Proteome of human SH-SY5Y neuroblastoma cells with intact CHIP [1-255 of 1278]

SH-SY5Y is a human neuroblastoma cell line often used as a neuron-like model. These cells express CHIP (STUB1), an E3 ubiquitin ligase that works with the HSC70 and HSP90 chaperones to tag client proteins for degradation. Loss-of-function mutations in STUB1 cause a form of spinocerebellar ataxia. The cells were grown in serum-containing medium and analysed as whole-cell lysates.

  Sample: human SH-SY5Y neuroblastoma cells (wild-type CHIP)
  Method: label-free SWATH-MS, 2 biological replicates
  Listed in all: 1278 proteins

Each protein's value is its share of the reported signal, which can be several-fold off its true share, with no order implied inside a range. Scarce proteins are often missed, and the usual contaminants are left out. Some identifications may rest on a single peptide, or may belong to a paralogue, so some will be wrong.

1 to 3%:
  ACTB, Actin, cytoplasmic 1
  CALM2, Calmodulin
  CFL1, Cofilin-1
  GAPDH, Glyceraldehyde-3-phosphate dehydrogenase
  H2BC14, Histone H2B type 1-M
  HNRNPA2B1, Heterogeneous nuclear ribonucleoproteins A2/B1
  HSP90AA1, Heat shock protein HSP 90-alpha
  HSPA8, Heat shock cognate 71 kDa protein
  PKM, Pyruvate kinase PKM
  PPIA, Peptidyl-prolyl cis-trans isomerase A
  VIM, Vimentin

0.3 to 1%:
  ALDOA, Fructose-bisphosphate aldolase A
  CCT3, T-complex protein 1 subunit gamma
  CKB, Creatine kinase B-type
  DKFZp686J1372, Epididymis luminal protein 189
  DPYSL3, Dihydropyrimidinase-related protein 3
  EEF1A1, Elongation factor 1-alpha 1
  EEF2, Elongation factor 2
  EIF4A1, Eukaryotic initiation factor 4A-I
  EIF5A, Eukaryotic translation initiation factor 5A-1
  ENO1, Alpha-enolase
  FSCN1, Fascin
  GSTP1, Glutathione S-transferase P
  H2AX, Histone H2AX
  HMGB1, High mobility group protein B1
  HNRNPA1, Heterogeneous nuclear ribonucleoprotein A1
  HNRNPC, Heterogeneous nuclear ribonucleoproteins C1/C2
  HNRNPD, Heterogeneous nuclear ribonucleoprotein D0
  HNRNPK, Heterogeneous nuclear ribonucleoprotein K
  HNRNPU, Heterogeneous nuclear ribonucleoprotein U
  HSP90AB1, Heat shock protein HSP 90-beta
  HSPA1B, Heat shock 70 kDa protein 1B
  HSPB1, Heat shock protein beta-1
  LDHA, L-lactate dehydrogenase A chain
  LDHB, L-lactate dehydrogenase B chain
  LGALS1, Galectin-1
  MIF, Macrophage migration inhibitory factor
  NCL, Nucleolin
  PDIA6, Protein disulfide-isomerase A6
  PFN1, Profilin-1
  PGK1, Phosphoglycerate kinase 1
  PPIB, Peptidyl-prolyl cis-trans isomerase B
  PRDX1, Peroxiredoxin-1
  PRDX2, Peroxiredoxin-2
  PRDX6, Peroxiredoxin-6
  RAN, GTP-binding nuclear protein Ran
  RPLP2, Large ribosomal subunit protein P2
  RPS27A, Ubiquitin-ribosomal protein eS31 fusion protein
  RPSA, 40S ribosomal protein SA
  STMN1, Stathmin
  TPI1, Triosephosphate isomerase
  TUBA1A, Tubulin alpha-1A chain
  TUBA1B, Tubulin alpha-1B chain
  TUBB, Tubulin beta chain
  TUBB4B, Tubulin beta-4B chain
  UCHL1, Ubiquitin carboxyl-terminal hydrolase isozyme L1
  YWHAE, 14-3-3 protein epsilon
  YWHAQ, 14-3-3 protein theta
  YWHAZ, 14-3-3 protein zeta/delta

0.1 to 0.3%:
  ACTG2, Actin, gamma-enteric smooth muscle
  AHCY, Adenosylhomocysteinase
  AKR1B1, Aldo-keto reductase family 1 member B1
  ANP32E, Acidic leucine-rich nuclear phosphoprotein 32 family member E
  ANXA5, Annexin A5
  ARHGDIA, Rho GDP-dissociation inhibitor 1
  ATIC, Bifunctional purine biosynthesis protein ATIC
  ATP6V1A, V-type proton ATPase catalytic subunit A
  C3, Complement C3
  CACYBP, Calcyclin-binding protein
  CALR, Calreticulin
  CAP1, Adenylyl cyclase-associated protein 1
  CAPZB, Capping protein (Actin filament) muscle Z-line, beta, isoform CRA_d
  CCT2, T-complex protein 1 subunit beta
  CCT4, T-complex protein 1 subunit delta
  CCT5, T-complex protein 1 subunit epsilon
  CCT6A, T-complex protein 1 subunit zeta
  CCT7, T-complex protein 1 subunit eta
  CCT8, T-complex protein 1 subunit theta
  CLIC1, Chloride intracellular channel protein 1
  CLTC, Clathrin heavy chain
  DBN1, Drebrin
  DDAH1, N(G),N(G)-dimethylarginine dimethylaminohydrolase 1
  DDX3X, ATP-dependent RNA helicase DDX3X
  DDX5, Probable ATP-dependent RNA helicase DDX5
  DHX15, ATP-dependent RNA helicase DHX15
  DHX9, ATP-dependent RNA helicase A
  DPYSL2, Dihydropyrimidinase-related protein 2
  DPYSL5, Dihydropyrimidinase-related protein 5
  DUT, Deoxyuridine 5'-triphosphate nucleotidohydrolase, mitochondrial
  DYNC1H1, Cytoplasmic dynein 1 heavy chain 1
  EEF1D, Elongation factor 1-delta
  EEF1G, Elongation factor 1-gamma
  EIF4H, Eukaryotic translation initiation factor 4H
  EML4, Echinoderm microtubule-associated protein-like 4
  FASN, Fatty acid synthase
  FKBP4, Peptidyl-prolyl cis-trans isomerase FKBP4
  FUBP1, Far upstream element-binding protein 1
  FUS, RNA-binding protein FUS
  GANAB, Neutral alpha-glucosidase AB
  GART, Trifunctional purine biosynthetic protein adenosine-3
  GDI2, Rab GDP dissociation inhibitor beta
  GPI, Glucose-6-phosphate isomerase
  GSTO1, Glutathione S-transferase omega-1
  HDGF, Hepatoma-derived growth factor
  HMGB2, High mobility group protein B2
  HNRNPA0, Heterogeneous nuclear ribonucleoprotein A0
  HNRNPA3, Heterogeneous nuclear ribonucleoprotein A3
  HNRNPAB, Heterogeneous nuclear ribonucleoprotein A/B
  HNRNPDL, Heterogeneous nuclear ribonucleoprotein D-like
  HNRNPH1, Heterogeneous nuclear ribonucleoprotein H
  HNRNPM, Heterogeneous nuclear ribonucleoprotein M
  HPCAL1, Hippocalcin-like protein 1
  HSP90B1, Endoplasmin
  HSPA12B, Heat shock 70 kDa protein 12B
  HSPA4, Heat shock 70 kDa protein 4
  HSPA5, Endoplasmic reticulum chaperone BiP
  HSPD1, 60 kDa heat shock protein, mitochondrial
  HSPH1, Heat shock protein 105 kDa
  ILF2, Interleukin enhancer-binding factor 2
  ILF3, Interleukin enhancer-binding factor 3
  IMPDH2, Inosine-5'-monophosphate dehydrogenase 2
  IPO5, Importin-5
  ISOC1, Isochorismatase domain-containing protein 1
  KHSRP, Far upstream element-binding protein 2
  KPNB1, Importin subunit beta-1
  LMNB1, Lamin-B1
  MAP1B, Microtubule-associated protein 1B
  MARCKS, Myristoylated alanine-rich C-kinase substrate
  MARCKSL1, MARCKS-related protein
  MATR3, Matrin-3
  MCM2, DNA replication licensing factor MCM2
  MDH1, Malate dehydrogenase, cytoplasmic
  MDH2, Malate dehydrogenase, mitochondrial
  MYL6, Myosin light polypeptide 6
  NACA, Nascent polypeptide-associated complex subunit alpha, muscle-specific form
  NAP1L1, Nucleosome assembly protein 1-like 1
  NASP, Nuclear autoantigenic sperm protein
  NME1, Nucleoside diphosphate kinase A
  NONO, Non-POU domain-containing octamer-binding protein
  NPM1, Nucleophosmin
  NUDC, Nuclear migration protein nudC
  P4HB, Protein disulfide-isomerase
  PA2G4, Proliferation-associated protein 2G4
  PABPC1, Polyadenylate-binding protein 1
  PAFAH1B2, Platelet-activating factor acetylhydrolase IB subunit alpha2
  PARK7, Parkinson disease protein 7
  PCBP1, Poly(rC)-binding protein 1
  PCBP2, Poly(rC)-binding protein 2
  PCNA, Proliferating cell nuclear antigen
  PDAP1, 28 kDa heat- and acid-stable phosphoprotein
  PDIA3, Protein disulfide-isomerase A3
  PDIA4, Protein disulfide-isomerase A4
  PEBP1, Phosphatidylethanolamine-binding protein 1
  PGAM1, Phosphoglycerate mutase 1
  PGD, 6-phosphogluconate dehydrogenase, decarboxylating
  PGLS, 6-phosphogluconolactonase
  PHB1, Prohibitin 1
  PHGDH, D-3-phosphoglycerate dehydrogenase
  PLD3, 5'-3' exonuclease PLD3
  PPA1, Inorganic pyrophosphatase
  PRDX5, Peroxiredoxin-5, mitochondrial
  PRKCSH, Glucosidase 2 subunit beta
  PRMT1, Protein arginine N-methyltransferase 1
  PSAP, Prosaposin
  PSMA4, Proteasome subunit alpha type-4
  PSMA7, Proteasome subunit alpha type-7
  PSMC2, 26S proteasome regulatory subunit 7
  PSMD7, 26S proteasome non-ATPase regulatory subunit 7
  PSME1, Proteasome activator complex subunit 1
  PTBP1, Polypyrimidine tract binding protein 1, isoform CRA_b
  PTGES3, Prostaglandin E synthase 3
  PTMS, Parathymosin
  RACK1, Small ribosomal subunit protein RACK1
  RALY, RNA-binding protein Raly
  RANBP1, Ran-specific GTPase-activating protein
  RBMX, RNA-binding motif protein, X chromosome
  RBP1, Retinol binding protein 1, cellular
  RCC2, Protein RCC2
  RPL10A, Large ribosomal subunit protein uL1
  RPL11, Large ribosomal subunit protein uL5
  RPL12, Large ribosomal subunit protein uL11
  RPL13, Large ribosomal subunit protein eL13
  RPL13A, Large ribosomal subunit protein uL13
  RPL15, Large ribosomal subunit protein eL15
  RPL18, 60S ribosomal protein L18
  RPL19, Ribosomal protein L19
  RPL3, Large ribosomal subunit protein uL3
  RPL30, 60S ribosomal protein L30
  RPL4, Large ribosomal subunit protein uL4
  RPL6, Large ribosomal subunit protein eL6
  RPL7, Large ribosomal subunit protein uL30
  RPLP0, Large ribosomal subunit protein uL10
  RPLP1, Large ribosomal subunit protein P1
  RPS12, Small ribosomal subunit protein eS12
  RPS14, Small ribosomal subunit protein uS11
  RPS19, Small ribosomal subunit protein eS19
  RPS20, Small ribosomal subunit protein uS10
  RPS25, Small ribosomal subunit protein eS25
  RPS26, Small ribosomal subunit protein eS26
  RPS28, Small ribosomal subunit protein eS28
  RPS3, Small ribosomal subunit protein uS3
  RPS3A, 40S ribosomal protein S3a
  RPS8, Small ribosomal subunit protein eS8
  RTL1, Retrotransposon-like protein 1
  RUVBL1, RuvB-like 1
  RUVBL2, RuvB-like 2
  SEPT6, Septin 6, isoform CRA_b
  SEPTIN2, Septin-2
  SEPTIN9, Septin-9
  SERPINH1, Serpin H1
  SET, Protein SET
  SF3B2, Splicing factor 3B subunit 2
  SFPQ, Splicing factor, proline- and glutamine-rich
  SND1, Staphylococcal nuclease domain-containing protein 1
  SNRPD2, Small nuclear ribonucleoprotein Sm D2
  SNRPD3, Small nuclear ribonucleoprotein Sm D3
  SNRPN, Small nuclear ribonucleoprotein-associated protein N
  SPTBN1, Spectrin beta chain, non-erythrocytic 1
  SRP14, Signal recognition particle 14 kDa protein
  SRP9, Signal recognition particle 9 kDa protein
  SRSF1, Serine/arginine-rich splicing factor 1
  SRSF7, Serine/arginine-rich-splicing factor 7
  SSRP1, FACT complex subunit SSRP1
  STIP1, Stress-induced-phosphoprotein 1
  STRAP, Serine-threonine kinase receptor-associated protein
  SUB1, Activated RNA polymerase II transcriptional coactivator p15
  SUMO2, Small ubiquitin-related modifier 2
  TAGLN2, Transgelin-2
  TBCA, Tubulin-specific chaperone A
  TCP1, T-complex protein 1 subunit alpha
  TKT, Transketolase
  TPM1, Tropomyosin 1 (Alpha), isoform CRA_m
  TPM4, Tropomyosin alpha-4 chain
  TRIM28, Transcription intermediary factor 1-beta
  TUBB3, Tubulin beta-3 chain
  TXN, Thioredoxin
  TXNDC17, Thioredoxin domain-containing protein 17
  U2AF2, Splicing factor U2AF 65 kDa subunit
  UBA1, Ubiquitin-like modifier-activating enzyme 1
  UBE2N, Ubiquitin-conjugating enzyme E2 N
  VCP, Transitional endoplasmic reticulum ATPase
  XRCC5, X-ray repair cross-complementing protein 5
  YBX1, Y-box-binding protein 1
  YWHAB, 14-3-3 protein beta/alpha
  YWHAG, 14-3-3 protein gamma

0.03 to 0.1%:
  ACOT7, Cytosolic acyl coenzyme A thioester hydrolase
  ATP5F1B, ATP synthase F(1) complex subunit beta, mitochondrial
  EPRS1, Bifunctional glutamate/proline--tRNA ligase
  GNAS, Guanine nucleotide-binding protein G(s) subunit alpha isoforms XLas
  HNRNPL, Heterogeneous nuclear ribonucleoprotein L
  NARS1, Asparagine--tRNA ligase, cytoplasmic
  PAFAH1B3, Platelet-activating factor acetylhydrolase IB subunit alpha1
  RPL7A, Large ribosomal subunit protein eL8
  XRCC6, X-ray repair cross-complementing protein 6
  YWHAH, 14-3-3 protein eta

Histone H2B gives the strongest signal, followed by cytoskeletal proteins (actin, vimentin, tubulins, cofilin, profilin), chaperones (HSC70, HSP90) and glycolytic enzymes, as expected for a proliferating cell line. Neuronal-lineage proteins such as UCHL1, stathmin, creatine kinase B and DPYSL3 rank highly, consistent with the neuroblastoma origin of the cells. Values are each protein's share of the total measured signal, not absolute amounts.